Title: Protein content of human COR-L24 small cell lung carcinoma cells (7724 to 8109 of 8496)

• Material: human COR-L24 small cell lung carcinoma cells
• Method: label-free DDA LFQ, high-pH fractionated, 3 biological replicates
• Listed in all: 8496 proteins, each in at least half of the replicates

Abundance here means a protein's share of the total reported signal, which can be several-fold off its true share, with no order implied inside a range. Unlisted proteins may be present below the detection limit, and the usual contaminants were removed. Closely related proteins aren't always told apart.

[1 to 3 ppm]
• Acyl-coenzyme A thioesterase 11 (ACOT11)
• Disintegrin and metalloproteinase domain-containing protein 19 (ADAM19)
• Adenylate cyclase type 7 (ADCY7)
• Inactive ADP-ribosyltransferase ARH2 (ADPRHL1)
• Alpha-1A adrenergic receptor (ADRA1A)
• Zinc finger protein AEBP2 (AEBP2)
• Arf-GAP domain and FG repeat-containing protein 2 (AGFG2)
• 1-acyl-sn-glycerol-3-phosphate acyltransferase beta (AGPAT2)
• Adenylate kinase isoenzyme 6 (AK6)
• Aldo-keto reductase family 1 member C1 (AKR1C1)
• Aldehyde dehydrogenase, dimeric NADP-preferring (ALDH3A1)
• APC membrane recruitment protein 2 (AMER2)
• Ankyrin repeat domain-containing protein 12 (ANKRD12)
• Ankyrin repeat domain-containing protein 40 (ANKRD40)
• Annexin A9 (ANXA9)
• AP-1 complex subunit sigma-3 (AP1S3)
• Amyloid-beta A4 precursor protein-binding family A member 3 (APBA3)
• DNA dC->dU-editing enzyme APOBEC-3F (APOBEC3F)
• Apoptosis-resistant E3 ubiquitin protein ligase 1 (AREL1)
• Rho GTPase-activating protein 39 (ARHGAP39)
• Rho GTPase-activating protein 9 (ARHGAP9)
• ADP-ribosylation factor-like protein 5A (ARL5A)
• Cyclic AMP-dependent transcription factor ATF-3 (ATF3)
• Cyclic AMP-dependent transcription factor ATF-6 alpha (ATF6)
• Beclin 1-associated autophagy-related key regulator (ATG14)
• Cysteine protease ATG4A (ATG4A)
• Probable phospholipid-transporting ATPase IIB (ATP9B)
• Methylglutaconyl-CoA hydratase, mitochondrial (AUH)
• Beta-1,4-galactosyltransferase 2 (B4GALT2)
• Transcription regulator protein BACH1 (BACH1)
• Protein BANP (BANP)
• Bromodomain adjacent to zinc finger domain protein 2B (BAZ2B)
• B-cell receptor-associated protein 29 (BCAP29)
• Membrane protein BRI3 (BRI3)
• Protein BRICK1 (BRK1)
• Serine/threonine-protein kinase BRSK1 (BRSK1)
• Bromodomain and WD repeat-containing protein 1 (BRWD1)
• B box and SPRY domain-containing protein (BSPRY)
• BTB/POZ domain-containing protein 1 (BTBD1)
• BTB/POZ domain-containing protein 8 (BTBD8)
• Protein BTG1 (BTG1)
• Uncharacterized protein C11orf96 (C11orf96)
• UPF0729 protein C18orf32 (C18orf32)
• Calpain-7 (CAPN7)
• Protein CBFA2T3 (CBFA2T3)
• Chromobox protein homolog 6 (CBX6)
• Coiled-coil domain-containing protein 126 (CCDC126)
• Coiled-coil domain-containing protein 32 (CCDC32)
• G1/S-specific cyclin-E1 (CCNE1)
• Cyclin-L2 (CCNL2)
• Lymphocyte function-associated antigen 3 (CD58)
• Hsp90 co-chaperone Cdc37-like 1 (CDC37L1)
• Cdc42 effector protein 3 (CDC42EP3)
• Cell division control protein 6 homolog (CDC6)
• Cadherin-23 (CDH23)
• Chromatin remodeling regulator CECR2 (CECR2)
• Centrosomal protein of 83 kDa (CEP83)
• Ceramide synthase 1 (CERS1)
• Ceramide transfer protein (CERT1)
• Cilia- and flagella-associated protein 418 (CFAP418)
• Chromodomain-helicase-DNA-binding protein 5 (CHD5)
• E3 ubiquitin-protein ligase CHFR (CHFR)
• Cartilage intermediate layer protein 2 (CILP2)
• CDGSH iron-sulfur domain-containing protein 3, mitochondrial (CISD3)
• Cannabinoid receptor 1 (CNR1)
• Collagen alpha-2(VI) chain (COL6A2)
• COMM domain-containing protein 6 (COMMD6)
• Ketimine reductase mu-crystallin (CRYM)
• Centriolar satellite-associated tubulin polyglutamylase complex regulator 1 (CSTPP1)
• Cathepsin L2 (CTSV)
• Cytoplasmic tRNA 2-thiolation protein 2 (CTU2)
• DDB1- and CUL4-associated factor 10 (DCAF10)
• DDB1- and CUL4-associated factor 5 (DCAF5)
• DDB1- and CUL4-associated factor 6 (DCAF6)
• m7GpppN-mRNA hydrolase (DCP2)
• Probable ATP-dependent RNA helicase DDX43 (DDX43)
• Differentially expressed in FDCP 8 homolog (DEF8)
• DENN domain-containing protein 5B (DENND5B)
• Diacylglycerol kinase eta (DGKH)
• Polyprenol dehydrogenase (DHRSX)
• Dixin (DIXDC1)
• DnaJ homolog subfamily C member 12 (DNAJC12)
• DnaJ homolog subfamily C member 14 (DNAJC14)
• Probable C-mannosyltransferase DPY19L4 (DPY19L4)
• Denticleless protein homolog (DTL)
• Dystrobrevin alpha (DTNA)
• Dual specificity tyrosine-phosphorylation-regulated kinase 1B (DYRK1B)
• Endothelin receptor type B (EDNRB)
• EEF1AKMT4-ECE2 readthrough transcript protein (EEF1AKMT4-ECE2/ECE2)
• Ephrin-A1 (EFNA1)
• Epidermal growth factor-like protein 6 (EGFL6)
• Band 4.1-like protein 4A (EPB41L4A)
• Receptor tyrosine-protein kinase erbB-3 (ERBB3)
• Erythroid membrane-associated protein (ERMAP)
• Extended synaptotagmin-3 (ESYT3)
• Protein FAM219B (FAM219B)
• Fibrillin-3 (FBN3)
• F-box/LRR-repeat protein 17 (FBXL17)
• F-box only protein 42 (FBXO42)
• F-box/WD repeat-containing protein 2 (FBXW2)
• Fasciculation and elongation protein zeta-2 (FEZ2)
• Fibroblast growth factor receptor 2 (FGFR2)
• Formin-like protein 1 (FMNL1)
• Fibronectin type III domain-containing protein 10 (FNDC10)
• Forkhead box protein M1 (FOXM1)
• Protein furry homolog (FRY)
• Frizzled-9 (FZD9)
• Fizzy-related protein homolog (FZR1)
• GRB2-associated-binding protein 1 (GAB1)
• Guided entry of tail-anchored proteins factor 1 (GET1)
• EKC/KEOPS complex subunit GON7 (GON7)
• G patch domain-containing protein 2 (GPATCH2)
• Protein GPR108 (GPR108)
• Glutathione peroxidase 1 (GPX1)
• GSK3B-interacting protein (GSKIP)
• GDNF-inducible zinc finger protein 1 (GZF1)
• Histone H1.1 (H1-1)
• Methyltransferase HEMK2 (HEMK2)
• Small RNA 2'-O-methyltransferase (HENMT1)
• Homocysteine-responsive endoplasmic reticulum-resident ubiquitin-like domain member 2 protein (HERPUD2)
• Heparan-alpha-glucosaminide N-acetyltransferase (HGSNAT)
• DNA-binding protein inhibitor ID-4 (ID4)
• INO80 complex subunit E (INO80E)
• Jerky protein homolog (JRK)
• KATNB1-like protein 1 (KATNBL1)
• BTB/POZ domain-containing protein KCTD21 (KCTD21)
• Protein TALPID3 (KIAA0586)
• UPF0606 protein KIAA1549L (KIAA1549L)
• Kinesin-like protein KIF3C (KIF3C)
• Krueppel-like factor 13 (KLF13)
• Kelch-like protein 9 (KLHL9)
• Inactive histone-lysine N-methyltransferase 2E (KMT2E)
• La-related protein 6 (LARP6)
• Leptin receptor gene-related protein (LEPROT)
• Leukemia inhibitory factor receptor (LIFR)
• Protein lin-7 homolog A (LIN7A)
• Octanoyl-[acyl-carrier-protein]:protein N-octanoyltransferase LIPT2, mitochondrial (LIPT2)
• Phosphatidate phosphatase LPIN2 (LPIN2)
• Low-density lipoprotein receptor-related protein 2 (LRP2)
• Leucine-rich repeat protein 1 (LRR1)
• Lysosomal-trafficking regulator (LYST)
• ADP-ribose glycohydrolase MACROD2 (MACROD2)
• Epididymis-specific alpha-mannosidase (MAN2B2)
• MAP kinase-activated protein kinase 3 (MAPKAPK3)
• Muscleblind-like protein 3 (MBNL3)
• Membrane-bound transcription factor site-1 protease (MBTPS1)
• Guanine nucleotide exchange factor DBS (MCF2L)
• DNA helicase MCM9 (MCM9)
• Mediator of RNA polymerase II transcription subunit 29 (MED29)
• Mediator of RNA polymerase II transcription subunit 31 (MED31)
• Methyltransferase-like 26 (METTL26)
• rRNA N(6)-adenosine-methyltransferase METTL5 (METTL5)
• RNA-binding protein MEX3B (MEX3B)
• RNA-binding E3 ubiquitin-protein ligase MEX3C (MEX3C)
• Uncharacterized protein MISP3 (MISP3)
• E3 ubiquitin-protein ligase makorin-2 (MKRN2)
• MLX-interacting protein (MLXIP)
• Matrix metalloproteinase-24 (MMP24)
• Motile sperm domain-containing protein 1 (MOSPD1)
• MRG/MORF4L-binding protein (MRGBP)
• rRNA methyltransferase 2, mitochondrial (MRM2)
• MRN complex-interacting protein (MRNIP)
• Large ribosomal subunit protein bL35m (MRPL35)
• Small ribosomal subunit protein bS18m (MRPS18C)
• ATP synthase F(0) complex subunit 8 (MT-ATP8)
• Mitochondrial fission regulator 2 (MTFR2)
• Methenyltetrahydrofolate synthase domain-containing protein (MTHFSD)
• Structure-specific endonuclease subunit MUS81 (MUS81)
• Deubiquitinase MYSM1 (MYSM1)
• N-alpha-acetyltransferase 38, NatC auxiliary subunit (NAA38)
• N-acyl-phosphatidylethanolamine-hydrolyzing phospholipase D (NAPEPLD)
• Neurobeachin-like protein 2 (NBEAL2)
• Nck-associated protein 5-like (NCKAP5L)
• Arginine-hydroxylase NDUFAF5, mitochondrial (NDUFAF5)
• Nuclear envelope integral membrane protein 1 (NEMP1)
• NF-X1-type zinc finger protein NFXL1 (NFXL1)
• Neuromedin-U (NMU)
• Nocturnin (NOCT)
• BOS complex subunit NOMO1 (NOMO1)
• Nucleoplasmin-2 (NPM2)
• 8-oxo-dGDP phosphatase NUDT18 (NUDT18)
• Protein NYNRIN (NYNRIN)
• Oligophrenin-1 (OPHN1)
• Protein orai-2 (ORAI2)
• Origin recognition complex subunit 6 (ORC6)
• ORM1-like protein 3 (ORMDL3)
• Osteopetrosis-associated transmembrane protein 1 (OSTM1)
• Ubiquitin thioesterase OTUB2 (OTUB2)
• OTU domain-containing protein 3 (OTUD3)
• Oxytocin receptor (OXTR)
• Platelet-activating factor acetylhydrolase 2, cytoplasmic (PAFAH2)
• Phosphoprotein associated with glycosphingolipid-enriched microdomains 1 (PAG1)
• Polyadenylate-binding protein-interacting protein 2 (PAIP2)
• Pantothenate kinase 3 (PANK3)
• Protein mono-ADP-ribosyltransferase PARP14 (PARP14)
• Protocadherin-9 (PCDH9)
• Protocadherin beta-10 (PCDHB10)
• Protocadherin gamma-A12 (PCDHGA12)
• Polycomb group RING finger protein 5 (PCGF5)
• Protein-L-isoaspartate O-methyltransferase domain-containing protein 2 (PCMTD2)
• Pecanex-like protein 1 (PCNX1)
• Peroxisome assembly protein 12 (PEX12)
• Phosphatidylinositol N-acetylglucosaminyltransferase subunit Q (PIGQ)
• PI-PLC X domain-containing protein 3 (PLCXD3)
• Protein TMEPAI (PMEPA1)
• Paraneoplastic antigen Ma3 (PNMA3)
• DNA-directed RNA polymerase III subunit RPC5 (POLR3E)
• Serine/threonine-protein phosphatase 4 regulatory subunit 4 (PPP4R4)
• PR domain zinc finger protein 2 (PRDM2)
• Protein arginine N-methyltransferase 2 (PRMT2)
• Protein arginine N-methyltransferase 9 (PRMT9)
• Prospero homeobox protein 2 (PROX2)
• Proline-rich protein 15-like protein (PRR15L)
• Proline-rich protein 5 (PRR5)
• Proline-rich protein 7 (PRR7)
• Homologous-pairing protein 2 homolog (PSMC3IP)
• Protein tyrosine phosphatase type IVA 1 (PTP4A1)
• Tyrosine-protein phosphatase non-receptor type 18 (PTPN18)
• Receptor-type tyrosine-protein phosphatase-like N (PTPRN)
• Pygopus homolog 2 (PYGO2)
• Ras-related protein Rab-19 (RAB19)
• Ras-related protein Rab-3C (RAB3C)
• Ran-binding protein 10 (RANBP10)
• Ran-binding protein 17 (RANBP17)
• Rap guanine nucleotide exchange factor 1 (RAPGEF1)
• GTP-binding protein Rhes (RASD2)
• Ras association domain-containing protein 3 (RASSF3)
• RNA binding protein fox-1 homolog 1 (RBFOX1)
• RCC1 domain-containing protein 1 (RCCD1)
• Receptor expression-enhancing protein 1 (REEP1)
• RNA exonuclease 1 homolog (REXO1)
• Riboflavin kinase (RFK)
• Regulator of G-protein signaling 16 (RGS16)
• Regulating synaptic membrane exocytosis protein 1 (RIMS1)
• RING finger protein 11 (RNF11)
• E3 ubiquitin ligase RNF121 (RNF121)
• Renalase (RNLS)
• Tyrosine-protein kinase transmembrane receptor ROR2 (ROR2)
• Protein fantom (RPGRIP1L)
• Ribonuclease P protein subunit p21 (RPP21)
• Ras-related GTP-binding protein B (RRAGB)
• Probable ribosome biogenesis protein RLP24 (RSL24D1)
• AP-4 complex accessory subunit RUSC1 (RUSC1)
• Serum amyloid A-1 protein (SAA1)
• Suppressor APC domain-containing protein 2 (SAPCD2)
• Succinate dehydrogenase [ubiquinone] cytochrome b small subunit, mitochondrial (SDHD)
• Sentrin-specific protease 2 (SENP2)
• Sentrin-specific protease 5 (SENP5)
• O-phosphoseryl-tRNA(Sec) selenium transferase (SEPSECS)
• N-lysine methyltransferase SETD6 (SETD6)
• Scm-like with four MBT domains protein 1 (SFMBT1)
• Scm-like with four MBT domains protein 2 (SFMBT2)
• Small G protein signaling modulator 3 (SGSM3)
• SH2 domain-containing protein 5 (SH2D5)
• SH3 and multiple ankyrin repeat domains protein 2 (SHANK2)
• Protein Shroom3 (SHROOM3)
• P3 protein (SLC10A3)
• Solute carrier family 25 member 44 (SLC25A44)
• Equilibrative nucleoside transporter 2 (SLC29A2)
• Proton-coupled zinc antiporter SLC30A2 (SLC30A2)
• Solute carrier family 35 member B1 (SLC35B1)
• Adenosine 3'-phospho 5'-phosphosulfate transporter 2 (SLC35B3)
• Solute carrier family 35 member F5 (SLC35F5)
• Solute carrier family 35 member G2 (SLC35G2)
• Sugar phosphate exchanger 3 (SLC37A3)
• Small integral membrane protein 8 (SMIM8)
• Sorting nexin-16 (SNX16)
• Sorting nexin-29 (SNX29)
• Son of sevenless homolog 2 (SOS2)
• Spermatogenesis-associated protein 2 (SPATA2)
• Secreted phosphoprotein 24 (SPP2)
• Sterol regulatory element-binding protein 1 (SREBF1)
• Single-stranded DNA-binding protein 3 (SSBP3)
• Beta-galactoside alpha-2,6-sialyltransferase 1 (ST6GAL1)
• Serine/threonine-protein kinase 10 (STK10)
• STE20-related kinase adapter protein alpha (STRADA)
• Steryl-sulfatase (STS)
• Transcription initiation protein SPT3 homolog (SUPT3H)
• Synaptogyrin-3 (SYNGR3)
• Synaptotagmin-9 (SYT9)
• Transcription initiation factor TFIID subunit 13 (TAF13)
• F-box-like/WD repeat-containing protein TBL1X (TBL1X)
• Transcription elongation factor A protein-like 1 (TCEAL1)
• Testis development-related protein (TDRP)
• Thrombospondin type-1 domain-containing protein 7A (THSD7A)
• TRAF-interacting protein with FHA domain-containing protein A (TIFA)
• Tigger transposable element-derived protein 2 (TIGD2)
• Mitochondrial import inner membrane translocase subunit Tim17-A (TIMM17A)
• Tight junction protein ZO-3 (TJP3)
• TLC domain-containing protein 3A (TLCD3A)
• Transmembrane protein 102 (TMEM102)
• BOS complex subunit TMEM147 (TMEM147)
• Transmembrane protein 169 (TMEM169)
• Endosomal/lysosomal proton channel TMEM175 (TMEM175)
• Transmembrane protease serine 4 (TMPRSS4)
• Non-receptor tyrosine-protein kinase TNK1 (TNK1)
• Activated CDC42 kinase 1 (TNK2)
• Thymocyte selection-associated high mobility group box protein TOX (TOX)
• Transmembrane protein adipocyte-associated 1 (TPRA1)
• E3 ubiquitin-protein ligase TRAF7 (TRAF7)
• tRNA (cytosine(38)-C(5))-methyltransferase (TRDMT1)
• Tetraspanin-4 (TSPAN4)
• Pre-rRNA-processing protein TSR2 homolog (TSR2)
• Tubulin alpha-8 chain (TUBA8)
• Thioredoxin domain-containing protein 11 (TXNDC11)
• Thioredoxin-like protein 4B (TXNL4B)
• NEDD8-conjugating enzyme UBE2F (UBE2F)
• Ubiquitin-like protein 3 (UBL3)
• RING finger protein 37 (UBOX5)
• Ubiquitin domain-containing protein 2 (UBTD2)
• Uridine-cytidine kinase 1 (UCK1)
• Ubiquitin carboxyl-terminal hydrolase 20 (USP20)
• Ubiquitin carboxyl-terminal hydrolase 37 (USP37)
• Vacuolar protein sorting-associated protein 26C (VPS26C)
• Serine/threonine-protein kinase WNK2 (WNK2)
• XK-related protein 4 (XKR4)
• DNA repair protein XRCC2 (XRCC2)
• YY1-associated protein 1 (YY1AP1)
• Zinc finger and BTB domain-containing protein 5 (ZBTB5)
• Zinc finger and BTB domain-containing protein 9 (ZBTB9)
• Zinc finger CCCH domain-containing protein 3 (ZC3H3)
• Palmitoyltransferase ZDHHC18 (ZDHHC18)
• AN1-type zinc finger protein 5 (ZFAND5)
• Zinc finger X-chromosomal protein (ZFX/ZFY)
• Abscission/NoCut checkpoint regulator (ZFYVE19)
• Zinc finger protein 33A (ZNF33A/ZNF33B)
• Zinc finger protein 467 (ZNF467)
• Zinc finger protein 483 (ZNF483)
• Zinc finger protein 593 (ZNF593)
• Zinc finger protein 646 (ZNF646)
• Zinc finger protein 652 (ZNF652)
• Zinc finger protein 691 (ZNF691)
• Zinc finger protein 7 (ZNF7)
• Zinc finger protein 706 (ZNF706)
• Zinc finger HIT domain-containing protein 3 (ZNHIT3)

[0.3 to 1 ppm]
• Probable inactive tRNA-specific adenosine deaminase-like protein 3 (ADAT3)
• Autism susceptibility gene 2 protein (AUTS2)
• Centrobin (CNTROB)
• Cysteine-rich motor neuron 1 protein (CRIM1)
• Protein DBF4 homolog A (DBF4)
• DnaJ homolog subfamily B member 14 (DNAJB14)
• tRNA-uridine aminocarboxypropyltransferase 2 (DTWD2)
• Eukaryotic elongation factor 2 kinase (EEF2K)
• Structure-specific endonuclease subunit EME1 (EME1)
• Epoxide hydrolase 4 (EPHX4)
• Endothelial cell-selective adhesion molecule (ESAM)
• F-box/WD repeat-containing protein 8 (FBXW8)
• Follistatin (FST)
• Germ cell-less protein-like 1 (GMCL1/GMCL2)
• Hemicentin-2 (HMCN2)
• Xylosyl- and glucuronyltransferase LARGE2 (LARGE2)
• Lysophosphatidic acid receptor 3 (LPAR3)
• Muscleblind-like protein 2 (MBNL2)
• Membrane-bound glycerophospholipid O-acyltransferase 1 (MBOAT1)
• Protein MCM10 homolog (MCM10)
• Molybdenum cofactor biosynthesis protein 1 (MOCS1)
• Peroxisome assembly protein 26 (PEX26)
• Phosphatidylinositol 4,5-bisphosphate 3-kinase catalytic subunit delta isoform (PIK3CD)
• 1-phosphatidylinositol 4,5-bisphosphate phosphodiesterase delta-4 (PLCD4)
• Putative protein PLEKHA9 (PLEKHA8P1/PLEKHA8)
• Protein phosphatase 1 regulatory subunit 14A (PPP1R14A)
• Protein phosphatase 1 regulatory subunit 16A (PPP1R16A)
• Tyrosine-protein phosphatase non-receptor type 13 (PTPN13)
• Pentraxin-related protein PTX3 (PTX3)
• Peroxidasin homolog (PXDN)
• Ras GTPase-activating protein 4B (RASA4B/RASA4)
• Reticulon-4 receptor-like 1 (RTN4RL1)
• SAYSvFN domain-containing protein 1 (SAYSD1)
• Solute carrier family 25 member 16 (SLC25A16)
• Solute carrier family 35 member D3 (SLC35D3)
• Solute carrier organic anion transporter family member 4A1 (SLCO4A1)
• SMC5-SMC6 complex localization factor protein 1 (SLF1)
• Small integral membrane protein 7 (SMIM7)
• Spindlin-2B (SPIN2B/SPIN2A)
• AMSH-like protease (STAMBPL1)
• Substance-P receptor (TACR1)
• Transcobalamin-2 (TCN2)
• Peroxynitrite isomerase THAP4 (THAP4)
• tRNA-splicing endonuclease subunit Sen15 (TSEN15)
• Tetraspanin-33 (TSPAN33)
• Ubiquitin-associated domain-containing protein 2 (UBAC2)
• Palmitoyltransferase ZDHHC9 (ZDHHC9)
• Protrudin (ZFYVE27)
• Zinc finger protein 358 (ZNF358)
• Zinc finger protein 511 (ZNF511)
• Zinc finger protein 536 (ZNF536)